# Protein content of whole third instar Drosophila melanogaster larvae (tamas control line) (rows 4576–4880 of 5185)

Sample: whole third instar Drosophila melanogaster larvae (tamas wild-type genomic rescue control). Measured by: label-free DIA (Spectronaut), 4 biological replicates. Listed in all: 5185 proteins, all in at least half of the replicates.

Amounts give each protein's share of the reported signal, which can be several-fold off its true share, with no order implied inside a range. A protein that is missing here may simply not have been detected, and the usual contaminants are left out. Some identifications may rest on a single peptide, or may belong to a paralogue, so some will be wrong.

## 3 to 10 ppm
FI02810p (38B.13); GH16463p (62D9.a); Adenosine deaminase-like protein (Ada); UDP-N-acetylglucosamine--dolichyl-phosphate N-acetylglucosaminephosphotransferase (Alg7); alkaline phosphatase (Alp10); alkaline phosphatase (Alp12); Alkaline phosphatase (Alp8); Carboxylic ester hydrolase (alpha-Est9); Protein amnionless (Amnionless).
Uncharacterized protein, isoform B (anon-15Db); LD14533p (anon-WO0118547.230); ArfGAP with SH3 domain, ANK repeat and PH domain-containing protein (Asap); Set1/Ash2 histone methyltransferase complex subunit ASH2 (ash2); Autophagy protein 5 (Atg5); BcDNA.GH08385 (BcDNA.GH08385); CG8661 protein (BcDNA:LP01183); FI09204p (BcDNA:RH70154); Ben, isoform C (be).
Protein CASC3 (btz); Puff-specific protein Bx42 (Bx42); Cadherin 74A, isoform A (Cad74A); Peripheral plasma membrane protein CASK (CASK); LD36501p (CC4); Uncharacterized protein, isoform D (CG11945); IP04672p (CG13513); Solute carrier family 35 member E1 homolog (CG14621); MIP19557p (CG14985-RB).
Protein DOP1 homolog (CG15099); Uncharacterized protein (CG32194); FI01864p (CG33295); ADP-ribosylarginine hydrolase CG3568 (CG3568); Protein SMG9 (CG3857); Polyprenal reductase (CG7840); Probable ATP-dependent RNA helicase CG8611 (CG8611); CLIP-associating protein (chb); Chloride channel protein 2 (ClC-a).
Uncharacterized protein, isoform E (coch); Cuticular protein 50Cb (Cpr50Cb); Complexin (cpx); RE58433p (Creld); Tyrosine-protein kinase (Csk); Uncharacterized protein, isoform F (CT22687); Putative inorganic phosphate cotransporter (CT42567); Cystinosin (Ctns); Cubilin 2 (Cubn2).
ubiquitinyl hydrolase 1 (CYLD); Probable cytochrome P450 304a1 (Cyp304a1); Probable cytochrome P450 310a1 (Cyp310a1); Cysteine--tRNA ligase (CysRS-m); Integrator complex subunit 7 (defl); Double hit, isoform C (Dhit); Phospholipid-transporting ATPase (DmCG9981); RE56218p (Dmel\CG10195); GH12023p (Dmel\CG10286).
RE03780p (Dmel\CG11131); COMM domain-containing protein 3 (Dmel\CG12106); RE18811p (Dmel\CG12177); Uncharacterized protein, isoform C (Dmel\CG12971); GH06222p (Dmel\CG13124); Short-chain dehydrogenase/reductase 3 (Dmel\CG13833); Vacuolar ATPase assembly protein VMA22 (Dmel\CG14671); Arrestin C-terminal-like domain-containing protein (Dmel\CG14696); FI21838p1 (Dmel\CG14883).
FI19868p1 (Dmel\CG14971); FI24106p1 (Dmel\CG15160); Uncharacterized protein, isoform A (Dmel\CG15611); Uncharacterized protein, isoform A (Dmel\CG15674); IP12023p (Dmel\CG15773); LP12691p (Dmel\CG16762); MIP16835p1 (Dmel\CG16965); GEO12033p1 (Dmel\CG16986); FI16842p1 (Dmel\CG16995).
Chitin-binding type-2 domain-containing protein (Dmel\CG17826); Uncharacterized protein, isoform D (Dmel\CG1847); LD39455p (Dmel\CG1951); Putative inorganic phosphate cotransporter (Dmel\CG2003); DUF4766 domain-containing protein (Dmel\CG2962); GEO08105p1 (Dmel\CG30197); RRM domain-containing protein (Dmel\CG3335); WD repeat-containing protein 44 (Dmel\CG34133); peptidylprolyl isomerase (Dmel\CG3511).
SD22430p (Dmel\CG4259); 18S rRNA aminocarboxypropyltransferase (Dmel\CG4338); Uncharacterized protein (Dmel\CG44014); Uncharacterized protein (Dmel\CG4554); Coiled-coil domain-containing protein 25 (Dmel\CG4593); Transcriptional regulatory protein (Dmel\CG4957); RE14195p (Dmel\CG6225); Cathepsin propeptide inhibitor domain-containing protein (Dmel\CG6357); Carboxylic ester hydrolase (Dmel\CG6414).
AT25567p (Dmel\CG6607); LD10434p (Dmel\CG6769); DnaJ homolog subfamily B member 9 (Dmel\CG7133); Smr domain-containing protein (Dmel\CG7139); Protein FAM91A1 (Dmel\CG7600); RE14504p (Dmel\CG8646); CG8675-PA (Dmel\CG8675); LD10220p (Dmel\CG9205); FI23927p1 (Dmel\CG9265).
Uncharacterized protein, isoform C (Dmel\CG9395); Uncharacterized protein, isoform A (Dmel\CG9664); GEO08445p1 (Dmel\CG9686); LD47749p (Dmel\CG9799); ATP-dependent RNA helicase DDX42 (DmRH27); Mitochondrial coenzyme A transporter SLC25A42 (DPCoAC); Diptericin A (DptA); Protein dachsous (ds); Dihydrouridine synthase 2, isoform A (Dus2).
Dusky-like, isoform A (dyl); Protein enhancer of rudimentary (e(r)); L-aminoadipate-semialdehyde dehydrogenase-phosphopantetheinyl transferase (eap); Entomoglyceroporin 2, isoform C (Eglp2); RE04530p (FBgn0035318); Forkhead box protein O (foxo); GH06388p (gh18008); Structural maintenance of chromosomes protein (glu); Rho GTPase-activating protein Graf (Graf).
Glutathione S transferase E4 (GstE4); HEAT repeat-containing protein 5A (Heatr5); Protein halfway (hfw); Tyrosine-protein kinase hopscotch (hop); Heparin sulfate O-sulfotransferase (Hs2st); Heat shock factor protein (Hsf); Serine protease HTRA2, mitochondrial (HtrA2); IA-2 protein tyrosine phosphatase, isoform E (IA-2); Insulator binding factor 1, isoform B (Ibf1).
Importin beta11 (Impbeta11); IMPPP; GEO11329p1 (ITP); Inositol 1,4,5-trisphosphate receptor (Itpr); Kekkon 5, isoform A (kek5); Probable multidrug resistance-associated protein lethal(2)03659 (l(2)03659); Lethal (2) k05819, isoform C (l(2)k05819); Lipid droplet defective, isoform D (ldd); Lysosomal enzyme receptor protein, isoform E (Lerp).
Leucokinin (Lk); Uncharacterized protein (lncRNA:CR45045); Uncharacterized protein, isoform C (lncRNA:CR45207); Lysophosphatidylcholine acyltransferase (LPCAT); Leucine-rich repeat, isoform F (LRR); E3 ubiquitin-protein ligase lubel (LUBEL); Mayo (Mayo); Myoblast city, isoform B (mbc); Protein MBD-R2 (MBD-R2).
Mediator of RNA polymerase II transcription subunit 10 (MED10); Menage a trois, isoform D (metro); Mrj, isoform E (mrj); Small ribosomal subunit protein mS33 (mRpS33); RE18748p (Mterf4); phosphatidylinositol-3,5-bisphosphate 3-phosphatase (Mtmr6); Dimethyladenosine transferase 1, mitochondrial (mtTFB1); Pre-mRNA-splicing factor CWC22 homolog (ncm); Negative elongation factor B (NELF-B).
Nuclear envelope integral membrane protein (Nemp); Neprilysin-1 (Nep1); Transcription-associated protein 1 (Nipped-A); Protein kintoun (Nop17l); 1-phosphatidylinositol 4,5-bisphosphate phosphodiesterase (norpA); CCR4-NOT transcription complex subunit 10 (Not10); 28S rRNA (cytosine-C(5))-methyltransferase (Nsun5); Solute carrier organic anion transporter family member (Oatp58Da); Solute carrier organic anion transporter family member (Oatp58Dc).
Lysophospholipid acyltransferase 6 (oys); PAN2-PAN3 deadenylation complex catalytic subunit PAN2 (PAN2); choline-phosphate cytidylyltransferase (Pcyt1); 3-phosphoinositide-dependent protein kinase 1 (Pdk1); Protein penguin (peng); Protein pendolino (peo); Plexin-B (PlexB); Pinin, isoform B (Pnn); Pickpocket 26 (ppk26).
DNA primase small subunit (Prim1); LD24714p (Prp40); DNA replication complex GINS protein PSF3 (Psf3); Pipsqueak, isoform N (psq); Tyrosine-protein phosphatase non-receptor type 61F (Ptp61F); Tyrosine-protein phosphatase (Ptpmeg); Tyrosine-protein phosphatase non-receptor type 9 (Ptpmeg2); FI19924p1 (Q9VA71); Ras-related protein Rab-3 (Rab3).
Rabaptin-5-associated exchange factor for Rab5 (Rabex-5); RALBP1 associated Eps domain containing, isoform B (Reps); Rh50, isoform D (Rh50); GEO07743p1 (Rnf11); Exosome complex component 10 homolog (Rrp6); Membrane-bound transcription factor site-2 protease (S2P); Zinc finger FYVE domain-containing protein (Sara); Vacuolar protein sorting-associated protein 54 (scat); Exocyst complex component 4 (Sec8).
MIP07328p (Sema1b); Actin-histidine N-methyltransferase (Setd3); Uncharacterized protein, isoform G (Sgip1); Ecdysone 20-monooxygenase (shd); Simjang, isoform D (simj); Septin interacting protein 2, isoform C (sip2); NAD-dependent protein deacetylase Sirt2 (Sirt2); Phosphatidylinositol 4-phosphate 5-kinase type-1 sktl (sktl); Serine--tRNA synthetase-like protein Slimp (Slimp).
Supernumerary limbs, isoform B (slmb); Structural maintenance of chromosomes protein (SMC2); E3 ubiquitin-protein ligase Smurf1 (Smurf); U1 small nuclear ribonucleoprotein C (snRNP-U1-C); Snustorr, isoform D (snu); Calpain-D (sol); Sol narae, isoform D (sona); Protein spinster (spin); Spookier (spok).
Zinc finger FYVE domain-containing protein 26 homolog (Sptz); E3 ubiquitin-protein ligase Su(dx) (Su(dx)); Neuropathy target esterase sws (sws); Syntaxin 16 (Syx16); Transcription initiation factor TFIID subunit 4 (Taf4); Protein tamozhennic (tamo); L-threonine 3-dehydrogenase, mitochondrial (Tdh); TEP1-F (Tep1); tRNA (32-2'-O)-methyltransferase regulator THADA (THADA).
Small ribosomal subunit protein uS12m (tko); FI16517p1 (Trax); Tryptophan--tRNA ligase, mitochondrial (TrpRS-m); Ubiquitin-conjugating enzyme E2-24 kDa (Ubc2); UDP-glycosyltransferase family 305 member A1, isoform A (Ugt305A1); Nucleolar protein 12 (vito); Vacuolar protein sorting-associated protein 53 homolog (Vps53); Translation factor waclaw, mitochondrial (waw); MYND-type zinc finger-containing chromatin reader Zmynd8 (Zmynd8).
Proton-coupled zinc antiporter SLC30A9, mitochondrial (ZnT49B).

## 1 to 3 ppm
aralkylamine N-acetyltransferase (AANATL4); GH08173p (AC); Uncharacterized protein, isoform B (anon-AE003501.1); ADP-ribosylation factor-like protein 11 (Arl4); Phospholipid-transporting ATPase (ATP8A); RE40923p (BcDNA:RE40923); GH09876p (BEST:GH09876); Bifocal, isoform D (bif); Bruchpilot, isoform L (brp); Regulator of MON1-CCZ1 complex (Bulli); Cecropin-A1 (CecA1/CecA2/CecC); Glycosyltransferase family 92 protein (CG12910-RA); LD21943p (CG13372); FI18525p1 (CG13770); Uncharacterized protein, isoform C (CG14308); IP03738p (CG15780); COP9 signalosome complex subunit 9 homolog (CG17059); Serine/threonine-protein kinase CG17528 (CG17528); LD47413p (CG6316); Cyclic GMP-AMP synthase-like protein (CG7194); LD40680p (CG8185); Probable cytochrome P450 12b2, mitochondrial (Cyp12b2); Probable cytochrome P450 9h1 (Cyp9h1).
Endoribonuclease Dcr-1 (Dcr-1); Derlin-1 (Der-1); Uncharacterized protein, isoform B (Dmel\CG10660); FI04466p (Dmel\CG11030); RE23632p (Dmel\CG12746); RE68347p (Dmel\CG14253); RE68649p (Dmel\CG14966); LD46404p (Dmel\CG16753); Methionyl-tRNA formyltransferase, mitochondrial (Dmel\CG1750); Kelch-like protein diablo (Dmel\CG17754); Small integral membrane protein 8 (Dmel\CG32448); Uncharacterized protein (Dmel\CG33235); Protein FMC1 homolog (Dmel\CG34117); IP13783p (Dmel\CG6511); RE67794p (Dmel\CG7246); lysozyme (Dmel\CG8492); RH02475p (Dmel\CG9394); SH2/SH3 adapter protein dreadlocks (dock); Echinoid, isoform C (ed); alpha-1,2-Mannosidase (Edem1); Glycosyltransferase family 92 protein (EG:103E12.3); Formin-like protein (Frl); RNA-binding protein fusilli (fus).
GNBP-like 3 (GNBP-like3); GH16255p (jeb); FI12406p (l(2)05287); NOL1/NOP2/Sun domain family member 4 (l(2)10685); Putative lipoyltransferase 2, mitochondrial (Lipt2); E3 ubiquitin-protein ligase MARCHF5 (March5); Nucleolar protein 6 (Mat89Ba); Misexpression suppressor of ras 3, isoform B (MESR3); Myosin phosphatase targeting subunit 75D, isoform B (MYPT-75D); No extended memory, isoform C (nemy); Protein Notchless (Nle); GEO07678p1 (Npc2b); Nuclear pore protein (Nup93-2); Ornithine decarboxylase antizyme (Oda); Translational regulator orb2 (orb2); Peptidyl-alpha-hydroxyglycine alpha-amidating lyase 2 (Pal2); Peroxisome assembly protein 12 (Pex12); Polypeptide N-acetylgalactosaminyltransferase 35A (Pgant35A); Uncharacterized protein, isoform C (Pripl4); LD29542p (Rbsn-5); Rhythmically expressed gene 5 protein (Reg-5); Large ribosomal subunit protein eL29 (RpL29); Small ribosomal subunit protein uS7B (RpS5b).
O-phosphoseryl-tRNA(Sec) selenium transferase (SecS); sphingosine kinase (Sk1); GH15472p (Slc25A46a); Smrter, isoform G (Smr); FI06405p (SP108); Microtubule-associated protein (tau); RE66324p (Traf-like); FI17308p1 (Vti1b); X11L, isoform B (X11L); Craniofacial development protein 1 (Yeti).